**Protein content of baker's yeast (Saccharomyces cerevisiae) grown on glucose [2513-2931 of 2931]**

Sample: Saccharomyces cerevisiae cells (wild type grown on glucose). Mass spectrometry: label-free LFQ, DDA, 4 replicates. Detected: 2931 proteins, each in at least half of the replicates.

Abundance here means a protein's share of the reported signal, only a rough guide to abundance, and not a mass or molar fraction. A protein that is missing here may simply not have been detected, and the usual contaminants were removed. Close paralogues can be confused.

| rank | gene | abundance (ppm) | seen in |
| --- | --- | --- | --- |
| 2513 | UGO1 | 7 | 4/4 |
| 2514 | COX5A | 7 | 3/4 |
| 2515 | VPS16 | 7 | 3/4 |
| 2516 | FTH1 | 7 | 4/4 |
| 2517 | CSC1 | 7 | 3/4 |
| 2518 | RRD1 | 7 | 4/4 |
| 2519 | YMR090W | 7 | 4/4 |
| 2520 | GEF1 | 7 | 4/4 |
| 2521 | CTK1 | 6.9 | 4/4 |
| 2522 | GLE1 | 6.9 | 3/4 |
| 2523 | RSC30 | 6.9 | 4/4 |
| 2524 | SKT5 | 6.9 | 4/4 |
| 2525 | LEM3 | 6.9 | 3/4 |
| 2526 | FAP1 | 6.9 | 4/4 |
| 2527 | TOH1 | 6.9 | 4/4 |
| 2528 | TAH18 | 6.9 | 3/4 |
| 2529 | PAL1 | 6.8 | 4/4 |
| 2530 | PGA1 | 6.8 | 4/4 |
| 2531 | SCO2 | 6.8 | 4/4 |
| 2532 | RAD51 | 6.8 | 4/4 |
| 2533 | YGR026W | 6.7 | 4/4 |
| 2534 | PSR1 | 6.7 | 4/4 |
| 2535 | ATG21 | 6.7 | 3/4 |
| 2536 | MSD1 | 6.7 | 3/4 |
| 2537 | INO1 | 6.7 | 4/4 |
| 2538 | DCR2 | 6.7 | 4/4 |
| 2539 | GPI11 | 6.6 | 3/4 |
| 2540 | PDC2 | 6.6 | 4/4 |
| 2541 | YNR040W | 6.6 | 3/4 |
| 2542 | HYM1 | 6.6 | 4/4 |
| 2543 | TMN2 | 6.6 | 4/4 |
| 2544 | YAK1 | 6.6 | 4/4 |
| 2545 | GCN5 | 6.6 | 4/4 |
| 2546 | YOR020W-A | 6.6 | 4/4 |
| 2547 | SAP1 | 6.5 | 3/4 |
| 2548 | MSP1 | 6.5 | 4/4 |
| 2549 | MLF3 | 6.5 | 4/4 |
| 2550 | ISU1 | 6.5 | 4/4 |
| 2551 | SRN2 | 6.5 | 4/4 |
| 2552 | BEM1 | 6.5 | 4/4 |
| 2553 | PPZ1 | 6.5 | 4/4 |
| 2554 | VPS24 | 6.4 | 4/4 |
| 2555 | CAR2 | 6.4 | 4/4 |
| 2556 | MDS3 | 6.4 | 4/4 |
| 2557 | NAS2 | 6.3 | 2/4 |
| 2558 | YGR250C | 6.3 | 4/4 |
| 2559 | RCY1 | 6.3 | 3/4 |
| 2560 | CTT1 | 6.3 | 4/4 |
| 2561 | YBR126W-A | 6.3 | 3/4 |
| 2562 | YCR043C | 6.3 | 2/4 |
| 2563 | PLP1 | 6.3 | 4/4 |
| 2564 | DCC1 | 6.3 | 4/4 |
| 2565 | RFT1 | 6.2 | 4/4 |
| 2566 | ADA2 | 6.2 | 4/4 |
| 2567 | APS1 | 6.2 | 3/4 |
| 2568 | YEH2 | 6.2 | 4/4 |
| 2569 | UTP30 | 6.2 | 4/4 |
| 2570 | ECI1 | 6.1 | 4/4 |
| 2571 | SIR4 | 6.1 | 2/4 |
| 2572 | GPI13 | 6.1 | 4/4 |
| 2573 | ESC1 | 6.1 | 4/4 |
| 2574 | KIP3 | 6.1 | 4/4 |
| 2575 | SYG1 | 6.1 | 4/4 |
| 2576 | SCS3 | 6.1 | 4/4 |
| 2577 | BTS1 | 6.1 | 4/4 |
| 2578 | SEA4 | 6.1 | 4/4 |
| 2579 | FLC2 | 6.1 | 3/4 |
| 2580 | PDP3 | 6 | 4/4 |
| 2581 | MDV1 | 6 | 3/4 |
| 2582 | CFT1 | 6 | 4/4 |
| 2583 | GTR2 | 6 | 3/4 |
| 2584 | YML096W | 6 | 3/4 |
| 2585 | RPS26B | 6 | 4/4 |
| 2586 | TSR3 | 5.9 | 3/4 |
| 2587 | VAR1 | 5.9 | 4/4 |
| 2588 | MAD1 | 5.9 | 4/4 |
| 2589 | TNA1 | 5.9 | 3/4 |
| 2590 | OSW7 | 5.9 | 3/4 |
| 2591 | YOS9 | 5.9 | 4/4 |
| 2592 | RIC1 | 5.9 | 3/4 |
| 2593 | MOT3 | 5.9 | 4/4 |
| 2594 | CDC123 | 5.8 | 3/4 |
| 2595 | DAS2 | 5.8 | 4/4 |
| 2596 | GAL11 | 5.8 | 3/4 |
| 2597 | TRM12 | 5.8 | 3/4 |
| 2598 | YBR220C | 5.8 | 4/4 |
| 2599 | TOD6 | 5.7 | 4/4 |
| 2600 | DUF1 | 5.7 | 2/4 |
| 2601 | FRQ1 | 5.7 | 4/4 |
| 2602 | RSM19 | 5.7 | 3/4 |
| 2603 | KSP1 | 5.7 | 4/4 |
| 2604 | AIM3 | 5.6 | 4/4 |
| 2605 | ERV2 | 5.6 | 3/4 |
| 2606 | RME1 | 5.6 | 3/4 |
| 2607 | TUB4 | 5.6 | 3/4 |
| 2608 | MTF1 | 5.6 | 3/4 |
| 2609 | YFH1 | 5.6 | 2/4 |
| 2610 | STR2 | 5.6 | 2/4 |
| 2611 | MSS4 | 5.6 | 4/4 |
| 2612 | TFB6 | 5.6 | 3/4 |
| 2613 | NCB2 | 5.6 | 4/4 |
| 2614 | SLX9 | 5.6 | 3/4 |
| 2615 | RRF1 | 5.5 | 3/4 |
| 2616 | ATG18 | 5.5 | 4/4 |
| 2617 | STE50 | 5.5 | 3/4 |
| 2618 | DNF2 | 5.5 | 4/4 |
| 2619 | DIB1 | 5.5 | 3/4 |
| 2620 | MUP1 | 5.5 | 4/4 |
| 2621 | ASG1 | 5.5 | 4/4 |
| 2622 | TAF2 | 5.5 | 4/4 |
| 2623 | COG8 | 5.4 | 3/4 |
| 2624 | EGO2 | 5.4 | 3/4 |
| 2625 | YBR241C | 5.4 | 3/4 |
| 2626 | BUD17 | 5.4 | 4/4 |
| 2627 | PEX5 | 5.4 | 4/4 |
| 2628 | TFB3 | 5.3 | 4/4 |
| 2629 | RGI1 | 5.3 | 4/4 |
| 2630 | IOC3 | 5.3 | 3/4 |
| 2631 | COQ4 | 5.3 | 2/4 |
| 2632 | TTI1 | 5.3 | 3/4 |
| 2633 | SMD1 | 5.3 | 4/4 |
| 2634 | IRC6 | 5.2 | 4/4 |
| 2635 | LAM5 | 5.2 | 2/4 |
| 2636 | RAM1 | 5.2 | 3/4 |
| 2637 | MTQ2 | 5.2 | 3/4 |
| 2638 | DID4 | 5.2 | 4/4 |
| 2639 | RPA12 | 5.2 | 4/4 |
| 2640 | RBA50 | 5.2 | 4/4 |
| 2641 | CYK3 | 5.1 | 4/4 |
| 2642 | DGA1 | 5.1 | 3/4 |
| 2643 | FYV10 | 5.1 | 3/4 |
| 2644 | YLL032C | 5.1 | 4/4 |
| 2645 | RTR1 | 5 | 2/4 |
| 2646 | CDC50 | 5 | 4/4 |
| 2647 | MDL1 | 5 | 4/4 |
| 2648 | GPI14 | 4.9 | 3/4 |
| 2649 | YTA6 | 4.9 | 3/4 |
| 2650 | RRD2 | 4.9 | 3/4 |
| 2651 | HSH155 | 4.9 | 3/4 |
| 2652 | PUF2 | 4.8 | 3/4 |
| 2653 | RPA14 | 4.8 | 4/4 |
| 2654 | BEM3 | 4.8 | 4/4 |
| 2655 | SPT2 | 4.8 | 4/4 |
| 2656 | SKN7 | 4.7 | 4/4 |
| 2657 | STU1 | 4.7 | 3/4 |
| 2658 | ALG6 | 4.7 | 4/4 |
| 2659 | LCL2 | 4.7 | 4/4 |
| 2660 | CRH1 | 4.7 | 3/4 |
| 2661 | PDH1 | 4.7 | 4/4 |
| 2662 | ERV1 | 4.6 | 2/4 |
| 2663 | CTI6 | 4.6 | 4/4 |
| 2664 | TMN3 | 4.6 | 4/4 |
| 2665 | STE3 | 4.6 | 2/4 |
| 2666 | RHB1 | 4.6 | 4/4 |
| 2667 | MPE1 | 4.6 | 3/4 |
| 2668 | PKH1 | 4.5 | 2/4 |
| 2669 | GYP1 | 4.5 | 4/4 |
| 2670 | SEC9 | 4.5 | 4/4 |
| 2671 | KIC1 | 4.5 | 4/4 |
| 2672 | RPH1 | 4.5 | 2/4 |
| 2673 | PAH1 | 4.5 | 2/4 |
| 2674 | YSC83 | 4.5 | 2/4 |
| 2675 | SSF1 | 4.5 | 3/4 |
| 2676 | OCA5 | 4.5 | 2/4 |
| 2677 | SLF1 | 4.5 | 4/4 |
| 2678 | YKE2 | 4.5 | 3/4 |
| 2679 | TPO5 | 4.5 | 4/4 |
| 2680 | VPS25 | 4.5 | 3/4 |
| 2681 | RQT4 | 4.4 | 4/4 |
| 2682 | CUE4 | 4.4 | 2/4 |
| 2683 | HEM25 | 4.4 | 2/4 |
| 2684 | TFB1 | 4.4 | 4/4 |
| 2685 | MCT1 | 4.4 | 3/4 |
| 2686 | HNM1 | 4.3 | 4/4 |
| 2687 | STE13 | 4.3 | 3/4 |
| 2688 | COX20 | 4.3 | 4/4 |
| 2689 | YAP1801 | 4.2 | 3/4 |
| 2690 | MRPL9 | 4.2 | 4/4 |
| 2691 | RTK1 | 4.2 | 4/4 |
| 2692 | MSF1 | 4.2 | 2/4 |
| 2693 | IRC21 | 4.2 | 3/4 |
| 2694 | SMF2 | 4.1 | 3/4 |
| 2695 | DPB2 | 4.1 | 3/4 |
| 2696 | MSL5 | 4.1 | 4/4 |
| 2697 | YAT2 | 4.1 | 4/4 |
| 2698 | FYV6 | 4.1 | 3/4 |
| 2699 | EFM2 | 4.1 | 4/4 |
| 2700 | DMA1 | 4.1 | 3/4 |
| 2701 | RPA34 | 4.1 | 2/4 |
| 2702 | SYT1 | 4.1 | 3/4 |
| 2703 | GIS1 | 4 | 3/4 |
| 2704 | MSY1 | 4 | 2/4 |
| 2705 | THI20 | 4 | 3/4 |
| 2706 | SPC34 | 4 | 4/4 |
| 2707 | TAF4 | 4 | 4/4 |
| 2708 | HBT1 | 4 | 4/4 |
| 2709 | SKI7 | 4 | 3/4 |
| 2710 | MAG1 | 4 | 3/4 |
| 2711 | ECM30 | 4 | 4/4 |
| 2712 | ECM4 | 3.9 | 4/4 |
| 2713 | TGL4 | 3.9 | 3/4 |
| 2714 | ERP4 | 3.9 | 2/4 |
| 2715 | HOT13 | 3.8 | 2/4 |
| 2716 | BAP2 | 3.8 | 2/4 |
| 2717 | SCM4 | 3.8 | 4/4 |
| 2718 | ALR1 | 3.8 | 4/4 |
| 2719 | YMR160W | 3.8 | 3/4 |
| 2720 | YLR108C | 3.8 | 3/4 |
| 2721 | SSU72 | 3.8 | 2/4 |
| 2722 | GAB1 | 3.7 | 2/4 |
| 2723 | YBR225W | 3.7 | 4/4 |
| 2724 | YMR102C | 3.7 | 3/4 |
| 2725 | HOS3 | 3.7 | 4/4 |
| 2726 | ADH4 | 3.7 | 3/4 |
| 2727 | SAN1 | 3.7 | 3/4 |
| 2728 | AIM39 | 3.6 | 3/4 |
| 2729 | ATP18 | 3.6 | 3/4 |
| 2730 | TCO89 | 3.6 | 4/4 |
| 2731 | PEX1 | 3.6 | 3/4 |
| 2732 | SEC20 | 3.6 | 4/4 |
| 2733 | BMT6 | 3.5 | 4/4 |
| 2734 | THI6 | 3.5 | 3/4 |
| 2735 | PEX8 | 3.5 | 2/4 |
| 2736 | RBS1 | 3.4 | 4/4 |
| 2737 | SNT1 | 3.4 | 2/4 |
| 2738 | COA1 | 3.4 | 2/4 |
| 2739 | SHY1 | 3.4 | 2/4 |
| 2740 | GRC3 | 3.4 | 4/4 |
| 2741 | POP8 | 3.4 | 2/4 |
| 2742 | GPN2 | 3.3 | 2/4 |
| 2743 | RAD53 | 3.3 | 2/4 |
| 2744 | MOB2 | 3.3 | 3/4 |
| 2745 | YBL086C | 3.3 | 3/4 |
| 2746 | GPI12 | 3.3 | 2/4 |
| 2747 | PIN3 | 3.3 | 2/4 |
| 2748 | VRG4 | 3.3 | 2/4 |
| 2749 | TAF7 | 3.2 | 3/4 |
| 2750 | COX14 | 3.2 | 4/4 |
| 2751 | YLR407W | 3.2 | 3/4 |
| 2752 | ECM1 | 3.2 | 3/4 |
| 2753 | XDJ1 | 3.2 | 4/4 |
| 2754 | MSC2 | 3.2 | 3/4 |
| 2755 | DAP1 | 3.2 | 2/4 |
| 2756 | RNH201 | 3.2 | 3/4 |
| 2757 | UBX3 | 3.2 | 4/4 |
| 2758 | ROM2 | 3.1 | 3/4 |
| 2759 | SAP30 | 3.1 | 3/4 |
| 2760 | GPC1 | 3.1 | 3/4 |
| 2761 | ATG7 | 3.1 | 3/4 |
| 2762 | SNU23 | 3.1 | 3/4 |
| 2763 | EXO70 | 3.1 | 2/4 |
| 2764 | PMT7 | 3.1 | 2/4 |
| 2765 | NKP1 | 3.1 | 3/4 |
| 2766 | KSH1 | 3.1 | 3/4 |
| 2767 | MDM10 | 3.1 | 2/4 |
| 2768 | TIM10 | 3.1 | 2/4 |
| 2769 | NCS2 | 3.1 | 3/4 |
| 2770 | VID30 | 3 | 4/4 |
| 2771 | ALY2 | 2.9 | 2/4 |
| 2772 | WHI4 | 2.9 | 2/4 |
| 2773 | MSO1 | 2.9 | 4/4 |
| 2774 | POP6 | 2.9 | 2/4 |
| 2775 | YJL218W | 2.9 | 2/4 |
| 2776 | SNF5 | 2.9 | 4/4 |
| 2777 | ROD1 | 2.9 | 4/4 |
| 2778 | SOK2 | 2.8 | 4/4 |
| 2779 | NST1 | 2.8 | 3/4 |
| 2780 | PDR1 | 2.8 | 3/4 |
| 2781 | HOT1 | 2.8 | 3/4 |
| 2782 | SNZ1 | 2.8 | 3/4 |
| 2783 | PTP3 | 2.8 | 2/4 |
| 2784 | APM1 | 2.8 | 2/4 |
| 2785 | EMA19 | 2.8 | 2/4 |
| 2786 | HXT2 | 2.8 | 2/4 |
| 2787 | NAM8 | 2.7 | 3/4 |
| 2788 | KEX2 | 2.7 | 2/4 |
| 2789 | FAB1 | 2.7 | 3/4 |
| 2790 | TAF11 | 2.7 | 3/4 |
| 2791 | KAR3 | 2.7 | 2/4 |
| 2792 | SNF2 | 2.7 | 2/4 |
| 2793 | VHS3 | 2.7 | 2/4 |
| 2794 | SDC1 | 2.7 | 2/4 |
| 2795 | BUD14 | 2.7 | 4/4 |
| 2796 | SAT4 | 2.7 | 2/4 |
| 2797 | PFS2 | 2.6 | 3/4 |
| 2798 | EMC10 | 2.6 | 2/4 |
| 2799 | TPO1 | 2.6 | 2/4 |
| 2800 | LEA1 | 2.6 | 2/4 |
| 2801 | VID28 | 2.6 | 2/4 |
| 2802 | SNX4 | 2.6 | 2/4 |
| 2803 | MAK10 | 2.6 | 2/4 |
| 2804 | MIC27 | 2.6 | 2/4 |
| 2805 | VPS28 | 2.5 | 2/4 |
| 2806 | UFE1 | 2.5 | 2/4 |
| 2807 | GDB1 | 2.5 | 4/4 |
| 2808 | MRPL16 | 2.5 | 2/4 |
| 2809 | POL32 | 2.5 | 3/4 |
| 2810 | MSL1 | 2.5 | 3/4 |
| 2811 | YMR124W | 2.5 | 3/4 |
| 2812 | VPS64 | 2.5 | 4/4 |
| 2813 | AMS1 | 2.5 | 4/4 |
| 2814 | SNA3 | 2.4 | 4/4 |
| 2815 | DRS1 | 2.4 | 2/4 |
| 2816 | SKY1 | 2.4 | 2/4 |
| 2817 | CBF2 | 2.4 | 2/4 |
| 2818 | TAF3 | 2.4 | 3/4 |
| 2819 | INO80 | 2.3 | 2/4 |
| 2820 | RPM2 | 2.3 | 2/4 |
| 2821 | YAP3 | 2.3 | 3/4 |
| 2822 | PER33 | 2.3 | 2/4 |
| 2823 | CPR8 | 2.2 | 2/4 |
| 2824 | SWS2 | 2.2 | 2/4 |
| 2825 | MAG2 | 2.2 | 4/4 |
| 2826 | HOS2 | 2.2 | 4/4 |
| 2827 | LDB19 | 2.2 | 3/4 |
| 2828 | MED8 | 2.2 | 2/4 |
| 2829 | SNF12 | 2.2 | 2/4 |
| 2830 | UBR2 | 2.2 | 2/4 |
| 2831 | SLK19 | 2.2 | 2/4 |
| 2832 | KIN28 | 2.2 | 2/4 |
| 2833 | YHR202W | 2.1 | 2/4 |
| 2834 | RIM15 | 2.1 | 3/4 |
| 2835 | MIC12 | 2.1 | 2/4 |
| 2836 | CUL3 | 2.1 | 2/4 |
| 2837 | CUE3 | 2.1 | 2/4 |
| 2838 | GEM1 | 2.1 | 2/4 |
| 2839 | AST2 | 2.1 | 2/4 |
| 2840 | RCN1 | 2.1 | 4/4 |
| 2841 | PSY4 | 2.1 | 2/4 |
| 2842 | BET2 | 2.1 | 2/4 |
| 2843 | SKG1 | 2 | 2/4 |
| 2844 | MUM2 | 2 | 3/4 |
| 2845 | GLC3 | 2 | 3/4 |
| 2846 | KIN4 | 2 | 4/4 |
| 2847 | AEP2 | 2 | 2/4 |
| 2848 | HAA1 | 2 | 3/4 |
| 2849 | RTN2 | 2 | 3/4 |
| 2850 | UBC12 | 1.9 | 2/4 |
| 2851 | YRF1-3/YRF1-7/YRF1-6/… | 1.9 | 2/4 |
| 2852 | NAT3 | 1.9 | 2/4 |
| 2853 | TDA1 | 1.9 | 2/4 |
| 2854 | OPI10 | 1.9 | 2/4 |
| 2855 | TES1 | 1.8 | 2/4 |
| 2856 | CST26 | 1.8 | 2/4 |
| 2857 | GWT1 | 1.8 | 2/4 |
| 2858 | LIP2 | 1.8 | 2/4 |
| 2859 | RGP1 | 1.8 | 2/4 |
| 2860 | YDR415C | 1.8 | 3/4 |
| 2861 | VHT1 | 1.8 | 2/4 |
| 2862 | ENB1 | 1.8 | 2/4 |
| 2863 | CPR2 | 1.7 | 2/4 |
| 2864 | VHS2 | 1.7 | 3/4 |
| 2865 | CWC15 | 1.7 | 2/4 |
| 2866 | MTR2 | 1.7 | 4/4 |
| 2867 | PPM2 | 1.7 | 2/4 |
| 2868 | YEH1 | 1.7 | 4/4 |
| 2869 | COX12 | 1.7 | 2/4 |
| 2870 | TFC4 | 1.6 | 3/4 |
| 2871 | BRE2 | 1.6 | 4/4 |
| 2872 | DUO1 | 1.6 | 2/4 |
| 2873 | URK1 | 1.6 | 2/4 |
| 2874 | MUK1 | 1.6 | 2/4 |
| 2875 | ADH2 | 1.6 | 4/4 |
| 2876 | BUD21 | 1.6 | 3/4 |
| 2877 | POC4 | 1.5 | 2/4 |
| 2878 | RAD3 | 1.5 | 2/4 |
| 2879 | CGR1 | 1.5 | 2/4 |
| 2880 | FLC1 | 1.5 | 2/4 |
| 2881 | TRS23 | 1.4 | 2/4 |
| 2882 | ARO10 | 1.4 | 3/4 |
| 2883 | VPS34 | 1.4 | 2/4 |
| 2884 | ESA1 | 1.4 | 2/4 |
| 2885 | GPB1 | 1.4 | 2/4 |
| 2886 | PRK1 | 1.3 | 2/4 |
| 2887 | YMR262W | 1.3 | 3/4 |
| 2888 | QDR3 | 1.3 | 2/4 |
| 2889 | SYF1 | 1.3 | 2/4 |
| 2890 | CDC14 | 1.3 | 2/4 |
| 2891 | YGL114W | 1.2 | 2/4 |
| 2892 | MOD5 | 1.2 | 2/4 |
| 2893 | EPL1 | 1.2 | 2/4 |
| 2894 | YLR345W | 1.2 | 2/4 |
| 2895 | RDS3 | 1.2 | 2/4 |
| 2896 | PHO23 | 1.2 | 2/4 |
| 2897 | ASK10 | 1.1 | 3/4 |
| 2898 | YMR1 | 1.1 | 3/4 |
| 2899 | PCL6 | 1.1 | 2/4 |
| 2900 | VID22 | 1.1 | 2/4 |
| 2901 | RGA2 | 1.1 | 3/4 |
| 2902 | MRL1 | 1 | 3/4 |
| 2903 | HAL9 | 1 | 2/4 |
| 2904 | MRP10 | 1 | 2/4 |
| 2905 | JJJ3 | 1 | 2/4 |
| 2906 | YAP1 | 0.99 | 2/4 |
| 2907 | IES2 | 0.95 | 2/4 |
| 2908 | UBP8 | 0.9 | 2/4 |
| 2909 | MRC1 | 0.9 | 2/4 |
| 2910 | SSF2 | 0.87 | 3/4 |
| 2911 | CCL1 | 0.86 | 2/4 |
| 2912 | FPK1 | 0.84 | 2/4 |
| 2913 | COQ2 | 0.84 | 2/4 |
| 2914 | TUL1 | 0.79 | 3/4 |
| 2915 | NQM1 | 0.79 | 2/4 |
| 2916 | HFI1 | 0.76 | 2/4 |
| 2917 | SNU56 | 0.75 | 2/4 |
| 2918 | SNP1 | 0.73 | 2/4 |
| 2919 | MIG1 | 0.73 | 2/4 |
| 2920 | ORC2 | 0.72 | 2/4 |
| 2921 | CCC2 | 0.71 | 2/4 |
| 2922 | HSF1 | 0.69 | 2/4 |
| 2923 | FHL1 | 0.67 | 2/4 |
| 2924 | KSS1 | 0.66 | 2/4 |
| 2925 | YML119W | 0.6 | 3/4 |
| 2926 | YSP2 | 0.56 | 2/4 |
| 2927 | PXL1 | 0.47 | 3/4 |
| 2928 | ACS1 | 0.41 | 4/4 |
| 2929 | SET1 | 0.33 | 2/4 |
| 2930 | KTR7 | 0.28 | 2/4 |
| 2931 | YGR126W | 0.17 | 2/4 |